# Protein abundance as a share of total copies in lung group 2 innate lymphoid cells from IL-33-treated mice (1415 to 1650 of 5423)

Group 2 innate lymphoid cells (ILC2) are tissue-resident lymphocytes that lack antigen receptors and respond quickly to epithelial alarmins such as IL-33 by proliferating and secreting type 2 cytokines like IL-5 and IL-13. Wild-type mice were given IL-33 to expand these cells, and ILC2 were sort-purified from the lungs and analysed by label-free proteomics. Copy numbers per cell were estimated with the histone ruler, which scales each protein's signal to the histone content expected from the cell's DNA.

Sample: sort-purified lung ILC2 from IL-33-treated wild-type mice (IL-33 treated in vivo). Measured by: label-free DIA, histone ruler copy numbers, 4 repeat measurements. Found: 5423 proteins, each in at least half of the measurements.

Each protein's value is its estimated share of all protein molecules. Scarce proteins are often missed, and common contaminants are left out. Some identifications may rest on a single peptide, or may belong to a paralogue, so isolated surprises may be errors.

1415. Telomerase RNA component interacting RNase (Trir) [Q9D735]	38 ppm
1416. Exosome complex component CSL4 (Exosc1) [Q9DAA6]	38 ppm
1417. Golgi to ER traffic protein 4 homolog (Get4) [Q9D1H7]	38 ppm
1418. Selenocysteine lyase (Scly) [Q9JLI6]	38 ppm
1419. Tumor protein p63-regulated gene 1-like protein (Tprg1l) [Q9DBS2]	38 ppm
1420. Kinesin-1 heavy chain (Kif5b) [Q61768]	38 ppm
1421. Sorting nexin-12 (Snx12) [O70493]	38 ppm
1422. Calcium/calmodulin-dependent protein kinase type II subunit gamma (Camk2g) [Q923T9]	38 ppm
1423. Protein FAM162A (Fam162a) [Q9D6U8]	38 ppm
1424. H-2 class II histocompatibility antigen gamma chain (Cd74) [P04441]	38 ppm
1425. Phosphoribosyl pyrophosphate synthase-associated protein 1 (Prpsap1) [Q9D0M1]	38 ppm
1426. GTP-binding protein 1 (Gtpbp1) [O08582]	38 ppm
1427. COP9 signalosome complex subunit 2 (Cops2) [P61202]	38 ppm
1428. Transcription elongation factor SPT4-A (Supt4h1a/Supt4h1b) [P63271]	38 ppm
1429. RNA 3'-terminal phosphate cyclase (RtcA) [Q9D7H3]	38 ppm
1430. Acyl-coenzyme A thioesterase 13 (Acot13) [Q9CQR4]	38 ppm
1431. Pre-mRNA-processing factor 6 (Prpf6) [Q91YR7]	38 ppm
1432. General transcription factor IIF subunit 2 (Gtf2f2) [Q8R0A0]	38 ppm
1433. Eukaryotic translation initiation factor 4B (Eif4b) [Q8BGD9]	37 ppm
1434. F-box-like/WD repeat-containing protein TBL1XR1 (Tbl1xr1) [Q8BHJ5]	37 ppm
1435. Pterin-4-alpha-carbinolamine dehydratase 2 (Pcbd2) [Q9CZL5]	37 ppm
1436. c-Myc-binding protein (Mycbp) [Q9EQS3]	37 ppm
1437. DnaJ homolog subfamily B member 1 (Dnajb1) [Q9QYJ3]	37 ppm
1438. Atlastin-3 (Atl3) [Q91YH5]	37 ppm
1439. Exosome complex component RRP45 (Exosc9) [Q9JHI7]	37 ppm
1440. Proteasomal ubiquitin receptor ADRM1 (Adrm1) [Q9JKV1]	37 ppm
1441. Ras-related protein Rab-27A (Rab27a) [Q9ERI2]	37 ppm
1442. Probable ATP-dependent RNA helicase DDX47 (Ddx47) [Q9CWX9]	37 ppm
1443. Transmembrane 9 superfamily member 3 (Tm9sf3) [Q9ET30]	37 ppm
1444. Beta-galactosidase (Glb1) [P23780]	37 ppm
1445. Protein THEM6 (Them6) [Q80ZW2]	37 ppm
1446. eIF5-mimic protein 1 (Bzw2) [Q91VK1]	37 ppm
1447. Leucyl-cystinyl aminopeptidase (Lnpep) [Q8C129]	37 ppm
1448. Ribosome-binding protein 1 (Rrbp1) [Q99PL5]	37 ppm
1449. Charged multivesicular body protein 1B1 (Chmp1b1) [Q99LU0]	37 ppm
1450. Small ribosomal subunit protein mS23 (Mrps23) [Q8VE22]	37 ppm
1451. Magnesium-dependent phosphatase 1 (Mdp1) [Q9D967]	37 ppm
1452. mRNA cap guanine-N(7) methyltransferase (Rnmt) [Q9D0L8]	37 ppm
1453. Protein unc-119 homolog B (Unc119b) [Q8C4B4]	37 ppm
1454. Ribonuclease H2 subunit C (Rnaseh2c) [Q9CQ18]	36 ppm
1455. Nuclear transport factor 2 (Nutf2) [P61971]	36 ppm
1456. Vacuolar protein sorting-associated protein 26B (Vps26b) [Q8C0E2]	36 ppm
1457. Thioredoxin domain-containing protein 5 (Txndc5) [Q91W90]	36 ppm
1458. Translin-associated protein X (Tsnax) [Q9QZE7]	36 ppm
1459. Lymphocyte antigen 6E (Ly6e) [Q64253]	36 ppm
1460. Tricarboxylate transport protein, mitochondrial (Slc25a1) [Q8JZU2]	36 ppm
1461. Brain acid soluble protein 1 (Basp1) [Q91XV3]	36 ppm
1462. Tumor necrosis factor receptor type 1-associated DEATH domain protein (Tradd) [Q3U0V2]	36 ppm
1463. Metastasis-associated protein MTA3 (Mta3) [Q924K8]	36 ppm
1464. V-type proton ATPase subunit G 1 (Atp6v1g1) [Q9CR51]	36 ppm
1465. Prefoldin subunit 5 (Pfdn5) [Q9WU28]	36 ppm
1466. Sorting nexin-2 (Snx2) [Q9CWK8]	36 ppm
1467. Beta-arrestin-2 (Arrb2) [Q91YI4]	36 ppm
1468. Prefoldin subunit 4 (Pfdn4) [E9Q6U4]	36 ppm
1469. COP9 signalosome complex subunit 5 (Cops5) [O35864]	36 ppm
1470. DEAD (Asp-Glu-Ala-Asp) box polypeptide 23 (Ddx23) [D3Z0M9]	36 ppm
1471. Interferon-stimulated gene 20 kDa protein (Isg20) [Q9JL16]	36 ppm
1472. Splicing factor 3B subunit 4 (Sf3b4) [Q8QZY9]	36 ppm
1473. Mitochondrial import inner membrane translocase subunit Tim17-B (Timm17b) [Q9Z0V7]	35 ppm
1474. Sequestosome-1 (Sqstm1) [Q64337]	35 ppm
1475. Dehydrogenase/reductase SDR family member 7 (Dhrs7) [Q9CXR1]	35 ppm
1476. DnaJ homolog subfamily C member 7 (Dnajc7) [Q9QYI3]	35 ppm
1477. Signal recognition particle subunit SRP54 (Srp54) [P14576]	35 ppm
1478. Transcription elongation factor SPT5 (Supt5h) [O55201]	35 ppm
1479. Protein kinase C and casein kinase substrate in neurons protein 2 (Pacsin2) [Q9WVE8]	35 ppm
1480. Bcl-2 homologous antagonist/killer (Bak1) [O08734]	35 ppm
1481. Transcription factor BTF3 homolog 4 (Btf3l4) [Q9CQH7]	35 ppm
1482. Rho GTPase-activating protein 25 (Arhgap25) [Q8BYW1]	35 ppm
1483. Exosome complex component RRP43 (Exosc8) [Q9D753]	35 ppm
1484. Tubulin--tyrosine ligase-like protein 12 (Ttll12) [Q3UDE2]	35 ppm
1485. Splicing factor 45 (Rbm17) [Q8JZX4]	35 ppm
1486. Charged multivesicular body protein 2a (Chmp2a) [Q9DB34]	35 ppm
1487. Sister chromatid cohesion protein PDS5 homolog A (Pds5a) [Q6A026]	35 ppm
1488. Arf-GAP with coiled-coil, ANK repeat and PH domain-containing protein 1 (Acap1) [Q8K2H4]	35 ppm
1489. 5'-3' exoribonuclease 2 (Xrn2) [Q9DBR1]	35 ppm
1490. Extended synaptotagmin-2 (Esyt2) [Q3TZZ7]	35 ppm
1491. Pleckstrin homology domain-containing family O member 2 (Plekho2) [Q8K124]	35 ppm
1492. Pleiotropic regulator 1 (Plrg1) [Q922V4]	35 ppm
1493. Transmembrane protein 33 (Tmem33) [Q9CR67]	35 ppm
1494. MICOS complex subunit MIC13 (Micos13) [Q8R404]	35 ppm
1495. Methylosome protein WDR77 (Wdr77) [Q99J09]	35 ppm
1496. Acylamino-acid-releasing enzyme (Apeh) [Q8R146]	35 ppm
1497. Integrin beta-3 (Itgb3) [O54890]	35 ppm
1498. Translocon-associated protein subunit gamma (Ssr3) [Q9DCF9]	35 ppm
1499. Ig gamma-2A chain C region secreted form (P01864)	35 ppm
1500. Septin-6 (Septin6) [Q9R1T4]	35 ppm
1501. Nuclear cap-binding protein subunit 1 (Ncbp1) [Q3UYV9]	35 ppm
1502. Elongation factor Ts, mitochondrial (Tsfm) [Q9CZR8]	34 ppm
1503. COP9 signalosome complex subunit 6 (Cops6) [O88545]	34 ppm
1504. Interferon regulatory factor 2-binding protein 2 (Irf2bp2) [E9Q1P8]	34 ppm
1505. Ubiquitin-fold modifier-conjugating enzyme 1 (Ufc1) [Q9CR09]	34 ppm
1506. U4/U6.U5 tri-snRNP-associated protein 1 (Sart1) [Q9Z315]	34 ppm
1507. CKLF-like MARVEL transmembrane domain-containing protein 7 (Cmtm7) [Q9ESD6]	34 ppm
1508. Mitochondrial pyruvate carrier 1 (Mpc1) [P63030]	34 ppm
1509. Very long chain fatty acid elongase 5 (Elovl5) [Q8BHI7]	34 ppm
1510. Spliceosome associated factor 3, U4/U6 recycling protein (Sart3) [Q9JLI8]	34 ppm
1511. Small COPII coat GTPase SAR1A (Sar1a) [P36536]	34 ppm
1512. SWI/SNF complex subunit SMARCC2 (Smarcc2) [Q6PDG5]	34 ppm
1513. Heat shock 70 kDa protein 14 (Hspa14) [Q99M31]	34 ppm
1514. Mitochondrial import inner membrane translocase subunit Tim9 (Timm9) [Q9WV98]	34 ppm
1515. Nucleoporin Nup37 (Nup37) [Q9CWU9]	34 ppm
1516. CAAX prenyl protease 1 homolog (Zmpste24) [Q80W54]	34 ppm
1517. Condensin complex subunit 2 (Ncaph) [Q8C156]	34 ppm
1518. Signal recognition particle subunit SRP72 (Srp72) [F8VQC1]	34 ppm
1519. Ribonuclease H2 subunit A (Rnaseh2a) [Q9CWY8]	34 ppm
1520. CTP synthase 1 (Ctps1) [P70698]	34 ppm
1521. Sterol-4-alpha-carboxylate 3-dehydrogenase, decarboxylating (Nsdhl) [Q9R1J0]	34 ppm
1522. Craniofacial development protein 1 (Cfdp1) [O88271]	34 ppm
1523. Vesicle-associated membrane protein 3 (Vamp3) [P63024]	34 ppm
1524. Zinc finger protein ubi-d4 (Dpf2) [Q61103]	33 ppm
1525. Unconventional myosin-Ie (Myo1e) [E9Q634]	33 ppm
1526. Eukaryotic translation initiation factor 1A, X-chromosomal (Eif1ax) [Q8BMJ3]	33 ppm
1527. Thymidylate kinase (Dtymk) [P97930]	33 ppm
1528. Cytochrome b-c1 complex subunit 10 (Uqcr11) [Q9CPX8]	33 ppm
1529. Dual specificity mitogen-activated protein kinase kinase 2 (Map2k2) [Q63932]	33 ppm
1530. Nuclear pore complex protein Nup50 (Nup50) [Q9JIH2]	33 ppm
1531. Aldehyde dehydrogenase family 3 member A2 (Aldh3a2) [P47740]	33 ppm
1532. Pinin (Pnn) [O35691]	33 ppm
1533. Large ribosomal subunit protein uL11m (Mrpl11) [Q9CQF0]	33 ppm
1534. Phospholipase A-2-activating protein (Plaa) [P27612]	33 ppm
1535. Pyridoxal phosphate homeostasis protein (Plpbp) [Q9Z2Y8]	33 ppm
1536. Glycogenin-1 (Gyg1) [Q9R062]	33 ppm
1537. Inorganic pyrophosphatase 2, mitochondrial (Ppa2) [Q91VM9]	33 ppm
1538. Estradiol 17-beta-dehydrogenase 11 (Hsd17b11) [Q9EQ06]	33 ppm
1539. Cell division cycle and apoptosis regulator protein 1 (Ccar1) [Q8CH18]	33 ppm
1540. Mitochondrial proton/calcium exchanger protein (Letm1) [Q9Z2I0]	33 ppm
1541. Long-chain-fatty-acid--CoA ligase 5 (Acsl5) [Q8JZR0]	33 ppm
1542. Signal recognition particle subunit SRP68 (Srp68) [Q8BMA6]	33 ppm
1543. NEDD8 ultimate buster 1 (Nub1) [P54729]	33 ppm
1544. Dynein light chain 2, cytoplasmic (Dynll2) [Q9D0M5]	32 ppm
1545. Cleavage stimulation factor subunit 2 (Cstf2) [Q8BIQ5]	32 ppm
1546. Death-associated protein 1 (Dap) [Q91XC8]	32 ppm
1547. Acyl-coenzyme A thioesterase 2, mitochondrial (Acot2) [Q9QYR9]	32 ppm
1548. Dehydrogenase/reductase SDR family member 1 (Dhrs1) [Q99L04]	32 ppm
1549. Scaffold attachment factor B1 (Safb) [D3YXK2]	32 ppm
1550. Peptidyl-prolyl cis-trans isomerase FKBP8 (Fkbp8) [O35465]	32 ppm
1551. NAD(P)H-hydrate epimerase (Naxe) [Q8K4Z3]	32 ppm
1552. Receptor expression-enhancing protein 5 (Reep5) [Q60870]	32 ppm
1553. Nascent polypeptide-associated complex subunit alpha, muscle-specific form (Naca) [P70670]	32 ppm
1554. Epimerase family protein SDR39U1 (Sdr39u1) [Q5M8N4]	32 ppm
1555. Cathepsin Z (Ctsz) [Q9WUU7]	32 ppm
1556. Lon protease homolog, mitochondrial (Lonp1) [Q8CGK3]	32 ppm
1557. Tyrosine-protein phosphatase non-receptor type 2 (Ptpn2) [Q06180]	32 ppm
1558. DNA-directed RNA polymerase II subunit RPB2 (Polr2b) [Q8CFI7]	32 ppm
1559. Nicotinamide phosphoribosyltransferase (Nampt) [Q99KQ4]	32 ppm
1560. Leukotriene-B4 omega-hydroxylase 3 (Cyp4f14) [Q9EP75]	32 ppm
1561. Neutral cholesterol ester hydrolase 1 (Nceh1) [Q8BLF1]	32 ppm
1562. ATP-dependent RNA helicase DDX42 (Ddx42) [Q810A7]	32 ppm
1563. Replication factor C subunit 4 (Rfc4) [Q99J62]	32 ppm
1564. Structural maintenance of chromosomes flexible hinge domain-containing protein 1 (Smchd1) [Q6P5D8]	32 ppm
1565. Glycerol-3-phosphate dehydrogenase 1-like protein (Gpd1l) [Q3ULJ0]	32 ppm
1566. Myosin light chain 4 (Myl4) [P09541]	32 ppm
1567. Serine/threonine-protein kinase 26 (Stk26) [Q99JT2]	32 ppm
1568. Serine/threonine-protein kinase Nek7 (Nek7) [Q9ES74]	32 ppm
1569. Nucleolar protein 16 (Nop16) [Q9CPT5]	32 ppm
1570. (3R)-3-hydroxyacyl-CoA dehydrogenase (Hsd17b8) [P50171]	31 ppm
1571. COP9 signalosome complex subunit 1 (Gps1) [Q99LD4]	31 ppm
1572. MOB kinase activator 3A (Mob3a) [Q8BSU7]	31 ppm
1573. PDZ and LIM domain protein 2 (Pdlim2) [Q8R1G6]	31 ppm
1574. Amyloid beta A4 precursor protein-binding family B member 1-interacting protein (Apbb1ip) [Q8R5A3]	31 ppm
1575. La-related protein 7 (Larp7) [Q05CL8]	31 ppm
1576. Carabin (Tbc1d10c) [Q8C9V1]	31 ppm
1577. Ubiquitin carboxyl-terminal hydrolase 7 (Usp7) [Q6A4J8]	31 ppm
1578. Beta-hexosaminidase subunit beta (Hexb) [P20060]	31 ppm
1579. Phosphoserine phosphatase (Psph) [Q99LS3]	31 ppm
1580. ER membrane protein complex subunit 8 (Emc8) [O70378]	31 ppm
1581. Ribonuclease H2 subunit B (Rnaseh2b) [Q80ZV0]	31 ppm
1582. Nuclear pore complex protein Nup54 (Nup54) [Q8BTS4]	31 ppm
1583. Nurim (Nrm) [Q8VC65]	31 ppm
1584. Dolichyl-diphosphooligosaccharide--protein glycosyltransferase subunit STT3A (Stt3a) [P46978]	31 ppm
1585. Mitochondrial import inner membrane translocase subunit TIM50 (Timm50) [Q9D880]	31 ppm
1586. Hydroxymethylglutaryl-CoA lyase, mitochondrial (Hmgcl) [P38060]	31 ppm
1587. Ornithine aminotransferase, mitochondrial (Oat) [P29758]	31 ppm
1588. Translocating chain-associated membrane protein 1 (Tram1) [Q91V04]	31 ppm
1589. Small acidic protein (Smap) [Q9R0P4]	31 ppm
1590. Phosphatidylinositol-binding clathrin assembly protein (Picalm) [Q7M6Y3]	31 ppm
1591. Glucose 1,6-bisphosphate synthase (Pgm2l1) [Q8CAA7]	31 ppm
1592. DNA polymerase delta catalytic subunit (Pold1) [P52431]	31 ppm
1593. Phostensin (Ppp1r18) [Q8BQ30]	31 ppm
1594. V-type proton ATPase subunit E 1 (Atp6v1e1) [P50518]	31 ppm
1595. Switch-associated protein 70 (Swap70) [Q6A028]	31 ppm
1596. Survival of motor neuron-related-splicing factor 30 (Smndc1) [Q8BGT7]	31 ppm
1597. Rap1 GTPase-GDP dissociation stimulator 1 (Rap1gds1) [E9Q912]	31 ppm
1598. Dolichyl-phosphate beta-glucosyltransferase (Alg5) [Q9DB25]	31 ppm
1599. Ras-related protein Rap-2c (Rap2c) [Q8BU31]	30 ppm
1600. Transcriptional regulator protein Pur-beta (Purb) [O35295]	30 ppm
1601. Serine/threonine-protein phosphatase 5 (Ppp5c) [Q60676]	30 ppm
1602. MAP kinase-activated protein kinase 3 (Mapkapk3) [Q3UMW7]	30 ppm
1603. RNA cytidine acetyltransferase (Nat10) [Q8K224]	30 ppm
1604. Myosin-1 (Myh1) [Q5SX40]	30 ppm
1605. Argininosuccinate lyase (Asl) [Q91YI0]	30 ppm
1606. E3 SUMO-protein ligase RanBP2 (Ranbp2) [Q9ERU9]	30 ppm
1607. Acyl-coenzyme A thioesterase 9, mitochondrial (Acot9) [Q9R0X4]	30 ppm
1608. Raftlin (Rftn1) [Q6A0D4]	30 ppm
1609. Selenocysteine-specific elongation factor (Eefsec) [Q9JHW4]	30 ppm
1610. Methylglutaconyl-CoA hydratase, mitochondrial (Auh) [Q9JLZ3]	30 ppm
1611. Phospholipase A and acyltransferase 3 (Plaat3) [Q8R3U1]	30 ppm
1612. DNA mismatch repair protein Msh2 (Msh2) [P43247]	30 ppm
1613. Cytoplasmic phosphatidylinositol transfer protein 1 (Pitpnc1) [Q8K4R4]	30 ppm
1614. Scaffold attachment factor B2 (Safb2) [Q80YR5]	30 ppm
1615. Guanylate-binding protein 7 (Gbp7) [Q91Z40]	30 ppm
1616. Nesprin-3 (Syne3) [Q4FZC9]	30 ppm
1617. N-acylneuraminate cytidylyltransferase (Cmas) [Q99KK2]	30 ppm
1618. U4/U6 small nuclear ribonucleoprotein Prp4 (Prpf4) [Q9DAW6]	29 ppm
1619. Sperm-associated antigen 7 (Spag7) [Q7TNE3]	29 ppm
1620. U4/U6 small nuclear ribonucleoprotein Prp31 (Prpf31) [Q8CCF0]	29 ppm
1621. Protein phosphatase 1 regulatory subunit 14B (Ppp1r14b) [Q62084]	29 ppm
1622. Docking protein 2 (Dok2) [O70469]	29 ppm
1623. Mannose-P-dolichol utilization defect 1 protein (Mpdu1) [Q9R0Q9]	29 ppm
1624. Abl interactor 1 (Abi1) [Q8CBW3]	29 ppm
1625. Nucleoporin 205 (Nup205) [B9EJ54]	29 ppm
1626. Coiled-coil domain-containing protein 124 (Ccdc124) [Q9D8X2]	29 ppm
1627. Isopentenyl-diphosphate Delta-isomerase 1 (Idi1) [P58044]	29 ppm
1628. Eosinophil peroxidase (Epx) [P49290]	29 ppm
1629. DnaJ homolog subfamily C member 3 (Dnajc3) [Q91YW3]	29 ppm
1630. Dr1-associated corepressor (Drap1) [Q9D6N5]	29 ppm
1631. Eukaryotic translation initiation factor 4 gamma 2 (Eif4g2) [Q62448]	29 ppm
1632. Cytoplasmic dynein 1 intermediate chain 2 (Dync1i2) [O88487]	29 ppm
1633. COP9 signalosome complex subunit 3 (Cops3) [O88543]	29 ppm
1634. Anamorsin (Ciapin1) [Q8WTY4]	29 ppm
1635. Oxysterol-binding protein-related protein 3 (Osbpl3) [Q9DBS9]	29 ppm
1636. Gasdermin-D (Gsdmd) [Q9D8T2]	29 ppm
1637. Large ribosomal subunit protein mL41 (Mrpl41) [Q9CQN7]	29 ppm
1638. Vesicle transport protein GOT1B (Golt1b) [Q9CR60]	29 ppm
1639. Ran-binding protein 3 (Ranbp3) [Q9CT10]	29 ppm
1640. Trafficking protein particle complex subunit 6B (Trappc6b) [Q9D289]	29 ppm
1641. Glucosamine-6-phosphate deaminase 2 (Gnpda2) [Q9CRC9]	29 ppm
1642. NADPH:adrenodoxin oxidoreductase, mitochondrial (Fdxr) [Q61578]	29 ppm
1643. Dual specificity mitogen-activated protein kinase kinase 1 (Map2k1) [P31938]	28 ppm
1644. Transcriptional repressor protein YY1 (Yy1) [Q00899]	28 ppm
1645. Nuclear RNA export factor 1 (Nxf1) [Q99JX7]	28 ppm
1646. Bcl-2-associated transcription factor 1 (Bclaf1) [Q8K019]	28 ppm
1647. Tubulin gamma-1 chain (Tubg1) [P83887]	28 ppm
1648. Inactive ubiquitin thioesterase OTULINL (Otulinl) [Q3TVP5]	28 ppm
1649. Omega-amidase NIT2 (Nit2) [Q9JHW2]	28 ppm
1650. Volume-regulated anion channel subunit LRRC8C (Lrrc8c) [Q8R502]	28 ppm